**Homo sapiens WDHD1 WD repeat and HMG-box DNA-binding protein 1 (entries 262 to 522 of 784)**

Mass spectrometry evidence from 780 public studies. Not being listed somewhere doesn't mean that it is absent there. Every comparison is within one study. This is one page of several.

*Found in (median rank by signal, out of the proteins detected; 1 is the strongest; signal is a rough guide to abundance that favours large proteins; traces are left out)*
• OKF6/TERT1 cells — #1900 of 4100 (1 study)
• DKFZ-BT40 cells — #2200 of 5600 (1 study)
• induced neurons — #2600 of 8000 (2 studies, 2100 to 3100)
• MAST109 cells — #2700 of 8700 (1 study)
• hTERT RPE-1 cells — #2500 of 7100 (3 studies, 2400 to 2500)
• low-grade serous ovarian cancer cells — #1700 of 3400 (1 study)
• CD8+ CAR-T cells — #2400 of 6400 (1 study)
• H460 cells — #2100 of 4800 (2 studies, 1800 to 2300)
• CHME3 cells — #1800 of 3800 (1 study)
• MNT-1 cells — #2300 of 5800 (2 studies, 1400 to 3100)
• OCI cells — #1600 of 2900 (1 study)
• SKM-1 cells — #2300 of 6000 (1 study)
• A431 cells — #2700 of 8000 (2 studies, 2200 to 3200)
• Huh7 cells — #2600 of 7500 (8 studies, middle half 1800 to 4100)
• Huh1 cells — #2300 of 5900 (2 studies, 1300 to 3300)
• RPTEC/TERT1 cells — #1700 of 3300 (2 studies, 1600 to 1800)
• KM12SM cells — #2500 of 6700 (1 study)
• Capan-2 cells — #2100 of 4900 (1 study)
• H1944 cells — #1600 of 2700 (1 study)
• T47D cells — #2100 of 4800 (7 studies, 1100 to 2600)
• Burkitt lymphoma tumor — #2100 of 4900 (1 study)
• epithelial cells — #1600 of 2900 (1 study)
• OCI-AML3 cells — #2000 of 4300 (3 studies, 1800 to 2400)
• CD4+ T cells — #2700 of 7700 (2 studies, 2000 to 3400)
• NLF cells — #1800 of 3600 (1 study)
• SK-OV-3 cells — #1900 of 3900 (1 study)
• SCC-25 cells — #1800 of 3300 (1 study)
• HEL cells — #2300 of 5500 (1 study)
• GAMG cells — #2600 of 7000 (2 studies, 1700 to 3500)
• DKFZ-BT66 cells — #2400 of 5700 (1 study)
• A549 cells (Homo sapiens with Severe acute respiratory syndrome coronavirus 2) — #2100 of 4500 (3 studies, 1500 to 2200)
• glioma stem cells — #2900 of 8500 (2 studies, 2500 to 3300)
• lung adenocarcinoma cells — #2700 of 7100 (2 studies, 1200 to 4200)
• T2 cells — #2200 of 4700 (1 study)
• DLD-1 cells — #2100 of 4200 (8 studies, middle half 1900 to 2600)
• SW1463 cells — #3000 of 8600 (1 study)
• blastocyst — #2400 of 5800 (1 study)
• SW480 cells — #2700 of 7400 (6 studies, 660 to 3200)
• trophoblast stem cells — #2300 of 5200 (2 studies, 2100 to 2500)
• mammary xenograft tumor (Homo sapiens with Mus musculus) — #2900 of 8100 (1 study)
• OMM2.5 cells — #1900 of 3400 (1 study)
• HFFF-TERT fibroblasts (Homo sapiens with human cytomegalovirus) — #2400 of 5800 (1 study)
• ERα-CALUX cells — #2200 of 4700 (1 study)
• QBI-293 cells — #2700 of 7000 (1 study)
• OV81.2 cells — #2800 of 7200 (1 study)
• JSQ-3 cells — #1900 of 3300 (1 study)
• pancreatic cancer cells — #2600 of 6300 (3 studies, 1400 to 3500)
• HFFF2 cells — #2700 of 6700 (1 study)
• brainstem organoids — #1800 of 3000 (1 study)
• MV4-11 cells — #2700 of 6300 (6 studies, 1300 to 3600)
• SK-MEL-147 cells — #3000 of 8000 (1 study)
• LNCaP cells — #2700 of 6300 (5 studies, 1200 to 4200)
• Patu-T cells — #1800 of 2800 (1 study)
• TT cells — #3000 of 8100 (1 study)
• NCI-H1975 cells — #3000 of 7900 (1 study)
• JHOC-5 cells — #2800 of 6900 (2 studies, 2300 to 3300)
• HSC-6 cells — #1900 of 3200 (1 study)
• iPSC-derived astrocytes (Homo sapiens with JC polyomavirus) — #3000 of 7600 (1 study)
• LN-229 cells — #1800 of 2900 (1 study)
• Flp-In T-REx 293 cells — #3100 of 8300 (1 study)
• EGI-1 cells — #2600 of 5800 (1 study)
• U251 cells — #2800 of 6600 (2 studies, 2500 to 3100)
• MelJuSo cells — #2800 of 6700 (1 study)
• OVCAR-3 cells — #3000 of 7300 (3 studies, 720 to 3300)
• MO3.13 cells — #1900 of 3200 (1 study)
• HMEC-1 cells — #2000 of 3300 (1 study)
• RD cells (Homo sapiens with Enterovirus A71) — #1800 of 2600 (1 study)
• NCI-H292 cells — #2700 of 6000 (1 study)
• kidney tubular epithelial cells — #3300 of 9200 (1 study)
• AML cells — #2700 of 5800 (4 studies, 1300 to 3500)
• HEK293 Flp-In cells — #3200 of 8400 (1 study)
• RD cells — #3100 of 7700 (2 studies, 2500 to 3700)
• mesangial cells — #2900 of 6800 (1 study)
• SK-MEL-2 cells — #2800 of 6600 (1 study)
• melanoma — #3000 of 7400 (2 studies, 2500 to 3600)
• AC16 cells — #2800 of 6500 (2 studies, 2800 to 2900)
• Flp-In 293 cells — #3100 of 7700 (1 study)
• KM12C cells — #2900 of 6800 (1 study)
• LPS141 cells — #2900 of 6600 (1 study)
• RPMI-8226 cells — #2800 of 6200 (2 studies, 1800 to 3800)
• lentoid bodies — #3300 of 8700 (1 study)
• MM.1S cells — #2900 of 6400 (6 studies, 1200 to 4000)
• BE(2)-C cells — #2600 of 5400 (2 studies, 1900 to 3400)
• Calu-3 cells — #3100 of 7400 (2 studies, 1700 to 4500)
• skin fibroblasts — #2300 of 4100 (3 studies, 1500 to 5400)
• RERF-LC-KJ cells — #2100 of 3300 (1 study)
• EBC-1 cells — #3000 of 7100 (1 study)
• pancreatic duct-like organoids — #2600 of 5000 (2 studies, 2500 to 2600)
• HEK293T cells (Homo sapiens with Severe acute respiratory syndrome coronavirus 2) — #2600 of 5200 (1 study)
• Panc-1 cells — #2900 of 6200 (6 studies, 1500 to 3100)
• colon cancer cells — #2800 of 6100 (1 study)
• Caki-2 cells — #2100 of 3300 (1 study)
• WPMY-1 cells — #2000 of 3100 (1 study)
• podocytes — #2000 of 2900 (1 study)
• SK-BR-3 cells — #2800 of 5700 (2 studies, 2000 to 3500)
• A375 cells — #3000 of 6500 (8 studies, middle half 1600 to 3900)
• NBL-S cells — #2300 of 3900 (1 study)
• HepG2 cells — #3200 of 7400 (14 studies, middle half 2600 to 3500)
• colon organoids — #2700 of 5400 (2 studies, 1900 to 3600)
• activated CD4+ T cells — #2200 of 3400 (1 study)
• acute myeloid leukemia cells — #2400 of 4300 (1 study)
• cerebral organoids — #2700 of 5400 (3 studies, 1300 to 4000)
• 92-1 cells — #2000 of 2900 (1 study)
• NB1 cells — #3500 of 8300 (2 studies, 2600 to 4400)
• KCNR cells — #3500 of 8700 (1 study)
• SCC61 cells — #2200 of 3300 (1 study)
• LM3 cells — #2800 of 5300 (1 study)
• testis — #2900 of 5700 (1 study)
• H4 neuroglioma cells — #2300 of 3500 (1 study)
• cholangiocytes — #3400 of 7500 (1 study)
• ARPE-19 cells — #3600 of 8300 (1 study)
• SNU-387 cells — #3100 of 6300 (2 studies, 1600 to 4700)
• SK-N-BE(2)-C cells — #2700 of 4700 (1 study)
• placenta barrier model — #3300 of 7000 (1 study)
• urothelial tumor cells — #2400 of 3700 (1 study)
• mobilized peripheral blood CD34+ cells — #3600 of 8300 (1 study)
• AsPC-1 cells — #2900 of 5300 (2 studies, 2600 to 3200)
• N/TERT keratinocytes — #2700 of 4700 (1 study)
• SK-MEL-239 cells — #2700 of 4700 (1 study)
• T-REx-293 cells — #3300 of 7100 (2 studies, 2300 to 4400)
• tumor — #3100 of 6200 (1 study)
• SeAx cells — #2400 of 3500 (1 study)
• ovarian tumor — #3600 of 8100 (2 studies, 2600 to 4600)
• H4 cells — #2900 of 5100 (1 study)
• mesenchymal stem cells — #3400 of 6900 (2 studies, 2900 to 3900)
• liver sinusoidal endothelial cells — #3400 of 6800 (1 study)
• umbilical vein endothelial cells — #3200 of 5900 (2 studies, 2800 to 3600)
• AGS cells — #3100 of 5300 (3 studies, 2400 to 3400)
• RPE-1 cells — #2900 of 4600 (1 study)
• RH36 cells — #2800 of 4300 (1 study)
• brain organoids (Homo sapiens with Oropouche virus) — #3100 of 5200 (1 study)
• VCaP cells — #3400 of 6300 (2 studies, 3200 to 3600)
• CD34+ bone marrow cells — #2700 of 4100 (1 study)
• CD4+ CAR-T cells — #3100 of 5100 (1 study)
• vertebra bone marrow — #3200 of 5400 (1 study)
• Huh7 xenograft tumor (Homo sapiens with Mus musculus) — #2900 of 4400 (1 study)
• HCC1937 cells — #2800 of 4100 (1 study)
• VL-17A cells — #3400 of 6100 (1 study)
• bone marrow plasma cells — #3400 of 5900 (1 study)
• MCF10A cells — #3800 of 7300 (4 studies, 1800 to 5400)
• choroid plexus organoids — #3500 of 6300 (1 study)
• peripheral blood leukemia cells — #3400 of 5600 (3 studies, 3100 to 3900)
• A-498 cells — #3900 of 7400 (1 study)
• PSN1 cells — #4300 of 8900 (1 study)
• leukemic stem/progenitor cells — #4000 of 7800 (1 study)
• peripheral blood AML blasts — #3400 of 5500 (1 study)
• pelvis — #3400 of 5400 (1 study)
• HFF-1 cells (Homo sapiens with Human betaherpesvirus 5) — #3300 of 5100 (1 study)
• brain endothelial cells — #4200 of 8500 (1 study)
• jejunal enteroids — #3800 of 6700 (1 study)
• pelvis bone marrow — #3500 of 5500 (1 study)
• THP-1 macrophages — #4000 of 7100 (1 study)
• HMy2.C1R cells — #4200 of 7700 (1 study)
• low-grade serous ovarian carcinoma cell lines — #3500 of 5500 (1 study)
• medulloblastoma — #4200 of 7700 (2 studies, 3500 to 4900)
• vertebra — #3600 of 5700 (1 study)
• THP-1 macrophages (Homo sapiens with Vaccinia virus) — #4100 of 7200 (1 study)
• lung — #4800 of 9800 (2 studies, 4000 to 5600)
• RCC4 cells — #3900 of 6300 (1 study)
• aortic endothelial cells — #4600 of 8600 (1 study)
• iPSC-derived myoblasts — #3800 of 5700 (1 study)
• germinal vesicle oocytes — #3900 of 6000 (1 study)
• astrocytes (Homo sapiens with Human immunodeficiency virus 1 with Severe acute respiratory syndrome coronavirus 2) — #3800 of 5600 (1 study)
• pericytes (Homo sapiens with Human immunodeficiency virus 1 with Severe acute respiratory syndrome coronavirus 2) — #4100 of 6500 (1 study)
• PEO1 cells — #4100 of 6300 (1 study)
• H1299 cells — #4500 of 7500 (2 studies, 4300 to 4600)
• IMR-90 cells — #4500 of 7500 (1 study)
• HFF-1 cells — #4400 of 7200 (2 studies, 3400 to 5400)
• iPSC-derived neural cells — #4800 of 8300 (1 study)
• breast — #4100 of 5900 (1 study)
• pericytes (Homo sapiens with Severe acute respiratory syndrome coronavirus 2) — #4300 of 6500 (1 study)
• head and neck squamous cell carcinoma tumor — #5200 of 9200 (1 study)
• medulloblastoma tumor — #5000 of 8300 (1 study)
• HUVEC — #5200 of 8900 (2 studies, 5000 to 5400)
• iPSC-derived microglia — #4400 of 6500 (1 study)
• pericytes — #4500 of 6500 (1 study)
• kidney endothelial cells — #5200 of 8500 (1 study)
• prostate cancer organoids — #4800 of 7100 (1 study)
• iPSC-derived macrophages — #5500 of 9100 (1 study)
• OV231 cells — #4900 of 7200 (1 study)
• lung endothelial cells — #5500 of 8500 (1 study)

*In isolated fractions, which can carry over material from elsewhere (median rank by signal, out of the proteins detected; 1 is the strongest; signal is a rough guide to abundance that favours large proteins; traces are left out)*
• naive pluripotent stem cells, chromatin — #270 of 5600 (1 study)
• BLaER1 cells, chromatin — #370 of 4800 (1 study)
• PC-3 cells, extracellular vesicles — #350 of 3600 (1 study)
• fibroblasts, nucleus — #490 of 6600 (1 study)
• fibroblasts, nucleus (Homo sapiens with Murine respirovirus) — #510 of 6600 (1 study)
• LNCaP cells, extracellular vesicles — #450 of 3800 (1 study)
• PC-3 cells, membranes — #530 of 4600 (1 study)
• lung cancer cell lines, culture medium — #590 of 4100 (1 study)
• pancreatic cancer cell lines, culture medium — #680 of 4100 (1 study)
• HEK293F cells, nucleus — #760 of 5100 (1 study)
• cancer-associated fibroblasts, culture medium — #710 of 4100 (1 study)
• colorectal cancer cell lines, culture medium — #740 of 4100 (1 study)
• K562 cells, NP-40-soluble fraction — #850 of 5400 (1 study)
• U2OS cells, nucleus — #690 of 3100 (1 study)
• HD-MB03 cells, nucleus — #630 of 2200 (1 study)
• fibroblasts, cytosol (Homo sapiens with Murine respirovirus) — #1100 of 5900 (1 study)
• fibroblasts, cytosol — #1100 of 6100 (1 study)
• BEAS-2B cells, nucleus — #920 of 3600 (1 study)
• Huh7 cells, nucleus — #1000 of 4200 (1 study)
• HBEC34-KT cells, culture medium — #1100 of 5000 (1 study)
• HEK293 cells, chromatin — #1200 of 4500 (1 study)
• HEK293 cells, soluble fraction — #1200 of 4200 (1 study)
• HEK293T cells, microsomes — #1800 of 6400 (1 study)

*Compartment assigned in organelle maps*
• nucleus — NCI-H1568 cells, NCI-H1975 cells, NCI-H2009 cells, NCI-H727 cells, SGBS preadipocytes, U2OS cells
• nucleosol — HCC827 cells, MCF7 cells, NCI-H322 cells
• cytosol (UniProt gives nucleus and nucleoplasm) — HEK293 cells, A549 cells

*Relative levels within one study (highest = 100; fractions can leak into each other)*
• esophagus cancer cell lines 100, upper aerodigestive tract cancer cell lines 84, urinary tract cancer cells 75, bone cancer cell lines 73, down to biliary tract cancer cell lines 29
• HCC38 cells 100, CAL-51 cells 87, SUM149PT cells 74, HCC1143 cells 70, down to HCC1419 cells 35
• MDA-MB-231 cells 100, MDA-MB-453 cells 92, BT-549 cells 79, HCC1937 cells 65, down to SUM185PE cells 46
• embryoid bodies 100, induced pluripotent stem cells 86, foreskin fibroblasts 29
• induced pluripotent stem cells 100, RKO cells 75, HT-29 cells 55
• embryonic stem cells 100, embryoid bodies 96, foreskin fibroblasts 47
• embryonic stem cells 100, embryoid bodies 63, foreskin fibroblasts 41
• KG-1a cells 100, KG-1 cells 74, HL-60 cells 73, SET-2 cells 66, down to SKM-1 cells 31
• SH-4 cells 100, RPMI-7951 cells 78, SK-MEL-1 cells 74, G-361 cells 50, down to A375 cells 30
• KYSE-270 cells 100, SU.86.86 cells 60, COR-L24 cells 35, TT cells 14
• embryonic stem cells 100, 2102Ep cells 92
• induced pluripotent stem cells 100, HUVEC 12, iPSC-derived endothelial cells 3
• PH5CH hepatocytes 100, HuH-1 cells 82, HLE cells 65, HLF cells 64, down to SNU-387 cells 32
• NCI-H2030 cells 100, Jurkat cells 66, BLM cells 59, MCF7 cells 48, down to SK-MEL-2 cells 40
• Panc 10.05 cells 100, MIA PaCa-2 cells 69, HPAC cells 63, SW1990 cells 53, down to AsPC-1 cells 13
• MCF7 cells 100, Jurkat cells 74, A549 cells 60, HEK293 cells 58, down to HepG2 cells 4
• PH5CH-LTm cells 100, PH5CM-LTb1 cells 90, PH5CH cells 77, HuH-1 cells 63, down to SNU-387 cells 24
• A2780 cells 100, NIH:OVCAR-3 cells 97, IGROV1 cells 89, ES-2 cells 78, down to CaOV3 cells 18
• fractions of HEK293T cells: whole 100, microsomes 65, REEP5-positive ER membrane vesicles 49

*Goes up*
• primary human brain astrocytes cultured from healthy cortical tissue; SARS-CoV-2 infection vs mock: 1.3x (n=3)
• primary human brain astrocytes cultured from healthy cortical tissue; HIV-1 and SARS-CoV-2 co-infection vs mock: 1.5x (n=3)
• primary B cells isolated from human peripheral blood and cultured; EBV infection (2 days) vs uninfected: 2.3x (n=3)
• primary B cells isolated from human peripheral blood and cultured; EBV infection (4 days) vs uninfected: 8.8x (n=3)
• primary B cells isolated from human peripheral blood and cultured; EBV infection (7 days) vs uninfected: 8.4x (n=3)
• primary B cells isolated from human peripheral blood and cultured; EBV infection (14 days) vs uninfected: 6.6x (n=3)
• primary B cells isolated from human peripheral blood and cultured; EBV infection (28 days) vs uninfected: 6.1x (n=3)
• brain organoids derived from human induced pluripotent stem cells; prototypic OROV BeAn infection vs mock: 1.6x (n=3)
• human BT-549 breast cancer cells vs human MCF-10A breast epithelial cells; BT-549 triple-negative breast cancer cells vs non-tumorigenic MCF-10A cells: 3.4x (n=9)
• adipocytes differentiated in culture from stromal vascular fraction cells of human subcutaneous adipose tissue; rosiglitazone vs solvent control: 2.6x (n=7)
• crude chromatin fraction of human HEK293 cells; heat shock vs control: 2.3x (n=3)
• crude chromatin fraction of human HEK293 cells; heat shock followed by recovery vs control: 1.5x (n=3)
• human Flp-In T-REx HEK293 cells inducibly expressing V5-FLAG-tagged GCase or empty vector; E326K GCase overexpression vs empty vector: 1.4x (n=2)
• hepatic progenitor cells (day 9 of differentiation) derived from human embryonic stem cells; HNF4A DNA-binding domain deletion vs wild type, at day 9: quantified only in Day 9 DBD mutant (n=4)
• human HFF-1 foreskin fibroblasts; HCMV infection (48 h) vs mock, in wild-type cells: 2x (n=4)
• human HFF-1 foreskin fibroblasts; HCMV infection (72 h) vs mock, in wild-type cells: 4.7x (n=4)
• human HFF-1 foreskin fibroblasts; HCMV infection (48 h) vs mock, in ZAP knockout cells: 1.5x (n=4)
• secreted proteins in serum-free conditioned medium of human HS-5 bone marrow stromal cells; LYN knockout vs wild type: quantified only in LYN KO (n=3)
• human hTERT-RPE-1 cells synchronised with palbociclib; 10 h (G2) vs 0 h after release from palbociclib arrest: 1.3x (n=2)
• human hTERT-RPE-1 cells synchronised with palbociclib; 15 h (M/early G1) vs 0 h after release from palbociclib arrest: 1.5x (n=2)
• human induced pluripotent stem cells 201B7 vs human dermal fibroblasts HDF1388 in culture; iPSC 201B7 vs parental dermal fibroblasts: 18x (n=3)
• small extracellular vesicles from the supernatant of human iPSC-derived astrocytes; JC polyomavirus infection (day 21) vs mock infection: quantified only in JCPyV D21 (n=4)
• small extracellular vesicles from the supernatant of human iPSC-derived astrocytes; JC polyomavirus infection (day 28) vs mock infection: quantified only in JCPyV D28 (n=4)
• human induced pluripotent stem cells differentiated into keratinocytes in culture; passage 0 vs day 17 of differentiation: 1.8x (n=5)
• human iPSC-derived (KOLF2.1J) neurons differentiated for 21 days; HSV-1 (MOI 1, 5 days) vs mock infection: 1.7x (n=3)
• human KGN granulosa tumor cells; PUM2 siRNA vs non-targeting siRNA: 1.9x (n=3)
• early-stage non-small cell lung cancer tumours; squamous cell carcinoma vs adenocarcinoma: 1.5x (n=32)
• early-stage non-small cell lung cancer tumours; large cell carcinoma vs adenocarcinoma: 1.7x (n=22)
• early-stage non-small cell lung cancer tumours; large cell neuroendocrine carcinoma vs adenocarcinoma: 2.1x (n=10)
• human MDA-MB-231 breast cancer cells; Melbourne Medium vs conventional DMEM, both in 2D culture: 1.7x (n=4)
• human MDA-MB-231 breast cancer cells vs human MCF-10A breast epithelial cells; MDA-MB-231 triple-negative breast cancer cells vs non-tumorigenic MCF-10A cells: 6.6x (n=9)
• human PC3 prostate cancer cells vs human RWPE-1 benign prostate epithelial cells; PC3 prostate cancer cells vs benign RWPE-1 cells, both in MEM: 2.1x (n=3)
• human RD embryonal rhabdomyosarcoma cells; STAU1 knockdown vs control: 2.3x (n=3)
• human induced pluripotent stem cell-derived retinal pigment epithelium monolayers; 48 h after enzymatic dissociation vs undissociated monolayer: 3.3x (n=3)
• human RPE1 cells arrested in G1 with palbociclib; palbociclib alone (enlarged) vs palbociclib plus Torin1 for 6 days: 1.6x (n=3)